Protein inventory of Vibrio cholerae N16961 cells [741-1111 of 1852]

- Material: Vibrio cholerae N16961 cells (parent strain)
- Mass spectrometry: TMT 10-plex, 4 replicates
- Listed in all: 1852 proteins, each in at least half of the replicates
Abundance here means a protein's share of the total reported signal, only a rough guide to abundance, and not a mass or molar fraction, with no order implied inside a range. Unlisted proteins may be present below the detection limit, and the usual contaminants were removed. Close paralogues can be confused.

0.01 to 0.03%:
aroB (3-dehydroquinate synthase); aroC (Chorismate synthase); atpC (ATP synthase epsilon chain); birA (Bifunctional ligase/repressor BirA); blc (Outer membrane lipoprotein Blc); bolA (DNA-binding transcriptional regulator BolA); cmoB (tRNA U34 carboxymethyltransferase); coaBC (Coenzyme A biosynthesis bifunctional protein CoaBC); dapE (Succinyl-diaminopimelate desuccinylase); djlA (Co-chaperone protein DjlA); dnaA (Chromosomal replication initiator protein DnaA); dnaE (DNA polymerase III subunit alpha); dsbA (Thiol:disulfide interchange protein DsbA); epd (D-erythrose-4-phosphate dehydrogenase); epsD (Secretin GspD); erpA (Iron-sulfur cluster insertion protein ErpA); fadA (3-ketoacyl-CoA thiolase); fadI (3-ketoacyl-CoA thiolase).
fadR (Fatty acid metabolism regulator protein); flhA (Flagellar biosynthesis protein FlhA); folD (Bifunctional protein FolD); folE (GTP cyclohydrolase 1); ftsA (Cell division protein FtsA); ftsK (DNA translocase FtsK); gph (Phosphoglycolate phosphatase); gppA (Guanosine-5'-triphosphate,3'-diphosphate pyrophosphatase); grx (Glutaredoxin); hemA (Glutamyl-tRNA reductase); hemC (Porphobilinogen deaminase); hfq (RNA-binding protein Hfq); hisB (Histidine biosynthesis bifunctional protein HisB); hisI (Histidine biosynthesis bifunctional protein HisIE); hutG (Formimidoylglutamase); hutI (Imidazolonepropionase); kdsB (3-deoxy-manno-octulosonate cytidylyltransferase); leuA (2-isopropylmalate synthase).
lipA (Lipoyl synthase); maiA (Probable maleylacetoacetate isomerase); mnmA (tRNA-specific 2-thiouridylase MnmA); msrA (Peptide methionine sulfoxide reductase MsrA); mukF (Chromosome partition protein MukF); murF (UDP-N-acetylmuramoyl-tripeptide--D-alanyl-D-alanine ligase); mutS (DNA mismatch repair protein MutS); nagZ (Beta-hexosaminidase); nfuA (Fe/S biogenesis protein NfuA); nhaB (Na(+)/H(+) antiporter NhaB); nrdR (Transcriptional repressor NrdR); parB (Probable chromosome-partitioning protein ParB); pdxB (Erythronate-4-phosphate dehydrogenase); plsB (Glycerol-3-phosphate acyltransferase); ppk (Polyphosphate kinase); prfC (Peptide chain release factor 3); proB (Glutamate 5-kinase); prtV (Pre-pro-metalloprotease PrtV).
purM (Phosphoribosylformylglycinamidine cyclo-ligase); purN (Phosphoribosylglycinamide formyltransferase); purR (HTH-type transcriptional repressor PurR); queA (S-adenosylmethionine:tRNA ribosyltransferase-isomerase); rdgC (Recombination-associated protein RdgC); recB (RecBCD enzyme subunit RecB); ribA (GTP cyclohydrolase-2); rimO (Ribosomal protein uS12 methylthiotransferase RimO); rlmB (23S rRNA (guanosine-2'-O-)-methyltransferase RlmB); rlmD (23S rRNA (uracil(1939)-C(5))-methyltransferase RlmD); rlmI (Ribosomal RNA large subunit methyltransferase I); rnc (Ribonuclease 3); rpmF (Large ribosomal subunit protein bL32); rpoZ (DNA-directed RNA polymerase subunit omega); rsmH (Ribosomal RNA small subunit methyltransferase H); secY (Protein translocase subunit SecY); smpB (SsrA-binding protein); spoT (Guanosine-3',5'-bis(diphosphate) 3'-pyrophosphohydrolase).
toxR (Cholera toxin transcriptional activator); trpS (Tryptophan--tRNA ligase); ubiE (Ubiquinone/menaquinone biosynthesis C-methyltransferase UbiE); ubiK (Ubiquinone biosynthesis accessory factor UbiK); VC_0008 (Amino acid ABC transporter, ATP-binding protein); VC_0019 (Valine-pyruvate aminotransferase); VC_0036 (FixG-related protein); VC_0043 (Trk system potassium uptake protein TrkA); VC_0070 (DNA-binding protein H-NS-like N-terminal domain-containing protein); VC_0118 (Uroporphyrin-III C-methyltransferase, putative); VC_0134 (Hydrolase, haloacid dehalogenase-like family); VC_0139 (DPS family protein); VC_0152 (Transcriptional regulator, TetR family); VC_0173 (Peptide ABC transporter, permease protein); VC_0194 (Glutathione hydrolase proenzyme); VC_0230 (Capsular biosynthesis protein); VC_0239 (NodB homology domain-containing protein); VC_0247 (Lipopolysaccharide/O-antigen transport protein).
VC_0267 (D-isomer specific 2-hydroxyacid dehydrogenase family protein); VC_0269 (Mannose-6-phosphate isomerase); VC_0282 (Methyl-accepting chemotaxis protein); VC_0289 (Gluconate utilization system gnt-I transcriptional repressor); VC_0306 (Thioredoxin); VC_0330 (Regulator of sigma D); VC_0414 (DUF6701 domain-containing protein); VC_0418 (dTTP/UTP pyrophosphatase); VC_0419 (Cytoplasmic axial filament protein); VC_0449 (Methyl-accepting chemotaxis protein); VC_0461 (Pyridoxal phosphate homeostasis protein); VC_0469 (Ribosomal RNA small subunit methyltransferase E); VC_0483 (Oxidative stress defense protein); VC_0574 (Cytochrome b); VC_0575 (Ubiquinol--cytochrome c reductase, cytochrome c1); VC_0585 (Hypoxanthine phosphoribosyltransferase); VC_0613 (Beta-N-acetylhexosaminidase); VC_0622 (Histidine kinase).
VC_0681 (Riboflavin biosynthesis protein); VC_0696 (T-protein); VC_0697 (PilZ domain-containing protein); VC_0734 (Malate synthase); VC_0749 (Iron-sulfur cluster assembly scaffold protein IscU); VC_0750 (Iron-binding protein IscA); VC_0784 (Sodium/alanine symporter); VC_0892 (Chemotaxis protein PomA); VC_0961 (PhoH family protein); VC_0991 (Asparagine synthetase B, glutamine-hydrolyzing); VC_1049 (Transcriptional regulator, LysR family); VC_1050 (Response regulator); VC_1059 (Oxidoreductase, short-chain dehydrogenase/reductase family); VC_1063 (Acyl-CoA thioesterase II); VC_1064 (Lipoprotein-related protein); VC_1083 (CheC domain-containing protein); VC_1129 (Inosine-guanosine kinase); VC_1162 (Zn_protease domain-containing protein).
VC_1180 (Transport ATP-binding protein CydC); VC_1198 (FAD-binding PCMH-type domain-containing protein); VC_1289 (Methyl-accepting chemotaxis protein); VC_1298 (Methyl-accepting chemotaxis protein); VC_1308 (HTH-type transcriptional regulatory protein TyrR); VC_1345 (Putative dioxygenase VC_1345); VC_1349 (Phosphorelay protein LuxU); VC_1350 (Glutathione-dependent peroxiredoxin); VC_1374 (DnaK-related protein); VC_1397 (Phosphorelay protein LuxU); VC_1402 (Purine-binding chemotaxis protein Chew, putative); VC_1437 (Cation transport ATPase, E1-E2 family); VC_1482 (Endopeptidase La); VC_1501 (Mce/MlaD domain-containing protein); VC_1503 (S1 motif domain-containing protein); VC_1507 (Phospho-2-dehydro-3-deoxyheptonate aldolase); VC_1512 (Formate dehydrogenase, iron-sulfur subunit); VC_1520 (ABC transporter, ATP-binding protein).
VC_1547 (Biopolymer transport protein ExbB-related protein); VC_1591 (Oxidoreductase, short-chain dehydrogenase/reductase family); VC_1596 (Galactose-1-phosphate uridylyltransferase); VC_1600 (DUF2726 domain-containing protein); VC_1674 (Periplasmic linker protein, putative); VC_1675 (Multidrug resistance protein, putative); VC_1709 (Zinc protease, insulinase family); VC_1755 (ABC_trans_aux domain-containing protein); VC_1803 (HTH cro/C1-type domain-containing protein); VC_1837 (TolA protein); VC_1864 (Amino acid ABC transporter, ATP-binding protein); VC_1871 (UPF0304 protein VC_1871); VC_1895 (Lipoprotein); VC_1897 (Hit family protein); VC_1983 (Peptidase, putative); VC_2009 (PNPLA domain-containing protein); VC_2011 (Outer membrane protein beta-barrel domain-containing protein); VC_2041 (Hydrolase).
VC_2052 (Cytochrome c-type biogenesis protein CcmF); VC_2058 (DUF2802 domain-containing protein); VC_2065 (Chemotaxis protein CheY-3); VC_2068 (Flagellar biosynthesis protein FlhF); VC_2072 (Protease 3); VC_2126 (Flagellar motor switch protein FliM); VC_2131 (Flagellar assembly protein FliH); VC_2133 (Flagellar M-ring protein); VC_2145 (TyrA protein); VC_2159 (Glycine cleavage system transcriptional repressor); VC_2217 (Beta-N-acetylhexosaminidase); VC_2223 (Pseudouridine synthase); VC_2231 (Acyl-coenzyme A dehydrogenase); VC_2264 (UPF0325 protein VC_2264); VC_2341 (Long-chain-fatty-acid--CoA ligase, putative); VC_2386 (AAA domain-containing protein); VC_2392 (Mutator MutT protein); VC_2462 (Signal peptidase I).
VC_2465 (Sigma-E factor regulatory protein RseB); VC_2539 (Thiamine-binding periplasmic protein); VC_2550 (Protein YtfJ); VC_2567 (LysM domain-containing protein); VC_2636 (Transcriptional regulator, LysR family); VC_2657 (Fumarate reductase iron-sulfur subunit); VC_2669 (5-carboxymethyl-2-hydroxymuconate delta isomerase, putative); VC_2683 (Cystathionine gamma-synthase); VC_2685 (Methylenetetrahydrofolate reductase); VC_2688 (Fructose-1,6-bisphosphatase); VC_2721 (MutT/nudix family protein); VC_2740 (N-acetyltransferase domain-containing protein); VC_A0002 (HTH_55 domain-containing protein); VC_A0008 (Methyl-accepting chemotaxis protein); VC_A0033 (Phosphatase); VC_A0068 (Methyl-accepting chemotaxis protein); VC_A0116 (ClpB protein); VC_A0137 (Glycerol-3-phosphate transporter).
VC_A0167 (Periplasmic protein); VC_A0176 (Methyl-accepting chemotaxis protein); VC_A0210 (3'3'-cGAMP-specific phosphodiesterase 2); VC_A0367 (Uncharacterized protein); VC_A0395 (Uncharacterized isomerase VC_A0395); VC_A0527 (CobW C-terminal domain-containing protein); VC_A0528 (Ribosome biogenesis GTPase A); VC_A0574 (N-acetyltransferase domain-containing protein); VC_A0591 (Peptide ABC transporter, periplasmic peptide-binding protein, putative); VC_A0620 (Thiosulfate sulfurtransferase SseA, putative); VC_A0637 (Oxygen-insensitive NAD(P)H nitroreductase); VC_A0658 (Methyl-accepting chemotaxis protein); VC_A0659 (Protein F-related protein); VC_A0688 (Polyhydroxyalkanoic acid synthase); VC_A0689 (Phasin_2 domain-containing protein); VC_A0702 (Iron-containing alcohol dehydrogenase); VC_A0717 (DNA helicase); VC_A0749 (Anaerobic glycerol-3-phosphate dehydrogenase, subunit C).
VC_A0759 (Arginine ABC transporter, periplasmic arginine-binding protein); VC_A0765 (L-allo-threonine aldolase); VC_A0786 (Isopentenyl-diphosphate delta-isomerase); VC_A0800 (CreA protein); VC_A0829 (Acetyl-CoA synthase); VC_A0840 (Deoxycytidylate deaminase, putative); VC_A0859 (Oxidoreductase, aldo/keto reductase 2 family); VC_A0860 (Alpha-amylase); VC_A0864 (Methyl-accepting chemotaxis protein); VC_A0881 (Inclusion body protein); VC_A0895 (Chemotactic transducer-related protein); VC_A0903 (Glycerate kinase); VC_A0924 (Flavodoxin); VC_A0940 (Transcriptional regulator, DeoR family); VC_A0958 (HTH cro/C1-type domain-containing protein); VC_A0974 (Methyl-accepting chemotaxis protein); VC_A0978 (Amino acid ABC transporter, periplasmic amino acid-binding protein, putative); VC_A0996 (ABC transporter, ATP-binding protein).
VC_A1008 (Outer membrane protein, putative); VC_A1011 (Glutaredoxin-related protein); VC_A1033 (Extracellular solute-binding protein, putative); VC_A1080 (Membrane fusion protein (MFP) family protein); VC_A1084 (Toxin secretion ATP-binding protein); VC_A1085 (Flagellar Assembly Protein A N-terminal region domain-containing protein); VC_A1088 (Methyl-accepting chemotaxis protein); VC_A1115 (ParA family protein); vdcA (Diguanylate cyclase VdcA); zapE (Cell division protein ZapE); zipA (Cell division protein ZipA).

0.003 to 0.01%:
bamD (Outer membrane protein assembly factor BamD); crl (Sigma factor-binding protein Crl); cysC (Adenylyl-sulfate kinase); cysQ (3'(2'),5'-bisphosphate nucleotidase CysQ); ddl (D-alanine--D-alanine ligase); deaD (ATP-dependent RNA helicase DeaD); def2 (Peptide deformylase 2); epsC (Type II secretion system protein C); fliG (Flagellar motor switch protein FliG); hisF (Imidazole glycerol phosphate synthase subunit HisF); ilvA (L-threonine dehydratase); ilvE (Branched-chain-amino-acid aminotransferase); lolA (Outer-membrane lipoprotein carrier protein); lpxA (Acyl-[acyl-carrier-protein]--UDP-N-acetylglucosamine O-acyltransferase); luxP (Autoinducer 2-binding periplasmic protein LuxP); luxU (Phosphorelay protein LuxU).
moaA (GTP 3',8-cyclase); mrcB (Penicillin-binding protein 1B); nadE (NH(3)-dependent NAD(+) synthetase); nadK (NAD kinase); nagA (N-acetylglucosamine-6-phosphate deacetylase); nanE (Putative N-acetylmannosamine-6-phosphate 2-epimerase); ompW (Outer membrane protein W); padC (Probable phenolic acid decarboxylase); panB (3-methyl-2-oxobutanoate hydroxymethyltransferase); pgl (6-phosphogluconolactonase); prmB (Ribosomal protein uL3 glutamine methyltransferase); purC (Phosphoribosylaminoimidazole-succinocarboxamide synthase); queF (NADPH-dependent 7-cyano-7-deazaguanine reductase); recC (RecBCD enzyme subunit RecC); rhlB (ATP-dependent RNA helicase RhlB); rmf (Ribosome modulation factor).
rph (Ribonuclease PH); rsmA (Ribosomal RNA small subunit methyltransferase A); sbcC (Nuclease SbcCD subunit C); secF (Protein-export membrane protein SecF); thrB (Homoserine kinase); udk (Uridine kinase); VC_0116 (Coproporphyrinogen-III oxidase); VC_0236 (ADP-heptose--LPS heptosyltransferase II); VC_0260 (Mannosyl-transferase); VC_0365 (Bacterioferritin); VC_0377 (CheX domain-containing protein); VC_0391 (Aspartokinase); VC_0399 (MSHA biogenesis protein MshI); VC_0457 (DUF4426 domain-containing protein); VC_0459 (YggT family protein); VC_0537 (Cysteine synthase).
VC_0558 (Hemolysin, putative); VC_0586 (Carbonic anhydrase); VC_0653 (C-di-GMP phosphodiesterase A-related protein); VC_0672 (Phosphoenolpyruvate--protein phosphotransferase); VC_0687 (Carbon starvation protein A, putative); VC_0715 (NADPH-flavin oxidoreductase); VC_0727 (Phosphate-specific transport system accessory protein PhoU); VC_0876 (TsaA-like domain-containing protein); VC_0881 (UPF0178 protein VC_0881); VC_0913 (HlyD_D23 domain-containing protein); VC_0942 (Lipoprotein); VC_0998 (Uncharacterized protein); VC_1001 (Dihydrofolate synthase/folylpolyglutamate synthase); VC_1008 (Sodium-type flagellar protein MotY); VC_1033 (Cation transport ATPase, E1-E2 family); VC_1037 (Iron-sulfur cluster carrier protein).
VC_1055 (Nucleoid-associated protein VC_1055); VC_1081 (Response regulator); VC_1234 (Exodeoxyribonuclease I); VC_1252 (CinA-like protein); VC_1316 (Chemotaxis protein CheY, putative); VC_1424 (Putrescine-binding periplasmic protein); VC_1522 (Sigma-54 dependent response regulator); VC_1549 (Glycerol-3-phosphate ABC transporter, periplasmic glycerol-3-phosphate-binding protein); VC_1554 (Glycerophosphoryl diester phosphodiesterase, putative); VC_1603 (PBPb domain-containing protein); VC_1607 (HlyD_D23 domain-containing protein); VC_1622 (Outer membrane protein, putative); VC_1673 (Transporter, AcrB/D/F family); VC_1680 (Peptide ABC transporter, periplasmic peptide-binding protein); VC_1710 (PAS/EAL family protein); VC_1719 (DNA-binding response regulator TorR).
VC_1745 (Succinate-semialdehyde dehydrogenase); VC_1776 (N-acetylneuraminate lyase, putative); VC_1892 (UPF0227 protein VC_1892); VC_1964 (Tim44 domain-containing protein); VC_1965 (TetR_C_33 domain-containing protein); VC_1967 (Methyl-accepting chemotaxis protein); VC_1978 (5'-deoxynucleotidase VC_1978); VC_1979 (Deoxyguanosinetriphosphate triphosphohydrolase-like protein 1); VC_2090 (Succinate dehydrogenase hydrophobic membrane anchor subunit); VC_2204 (Negative regulator of flagellin synthesis); VC_2355 (UPF0246 protein VC_2355); VC_2377 (Glutamate synthase, small subunit); VC_2439 (Methyl-accepting chemotaxis protein); VC_2450 (MazG protein); VC_2474 (VisC protein); VC_2497 (Uncharacterized protein).
VC_2608 (ABC transporter, ATP-binding protein); VC_2613 (Phosphoribulokinase); VC_2677 (Transcriptional repressor, LacI family); VC_2697 (GGDEF family protein); VC_A0007 (3-hydroxyisobutyrate dehydrogenase, putative); VC_A0025 (Transporter, NadC family); VC_A0037 (Copper chaperone PCu(A)C); VC_A0055 (DUF1722 domain-containing protein); VC_A0100 (Phage shock protein E); VC_A0132 (Ribose operon repressor); VC_A0189 (Response regulator); VC_A0198 (DNA (cytosine-5-)-methyltransferase); VC_A0323 (Uncharacterized protein); VC_A0544 (OLD protein-like TOPRIM domain-containing protein); VC_A0552 (Fatty acid cis/trans isomerase); VC_A0570 (Sui1 family protein).
VC_A0639 (AcrA/AcrE family protein); VC_A0652 (DUF3069 domain-containing protein); VC_A0666 (L-serine dehydratase); VC_A0673 (Transcriptional regulator, LacI family); VC_A0681 (3'3'-cGAMP-specific phosphodiesterase 1); VC_A0690 (Acetyl-CoA acetyltransferase); VC_A0763 (AAA domain-containing protein); VC_A0779 (DAO domain-containing protein); VC_A0836 (Hexapeptide-repeat containing-acetyltransferase); VC_A0877 (Hydrolase, putative); VC_A0883 (Non-hemolytic enterotoxin lytic component L1); VC_A1023 (Flavohemoglobin expression-modulating QEGLA motif protein); VC_A1035 (Glutathione peroxidase); VC_A1082 (GGDEF domain-containing protein).